== Chlorocebus sabaeus Coatomer protein complex subunit beta 2 (COPB2) [A0A0D9RFH5] ==

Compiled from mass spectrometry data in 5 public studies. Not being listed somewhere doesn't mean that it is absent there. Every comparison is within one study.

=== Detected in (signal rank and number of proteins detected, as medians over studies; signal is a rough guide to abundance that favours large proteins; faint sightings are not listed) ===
• Vero E6 cells (Chlorocebus sabaeus with Severe acute respiratory syndrome coronavirus 2) | #860 of 4300 (4 studies, 370 to 2400)
• COS-7 cells | #1700 of 7900 (1 study)
• Vero E6 cells | #1700 of 5100 (2 studies, 760 to 2600)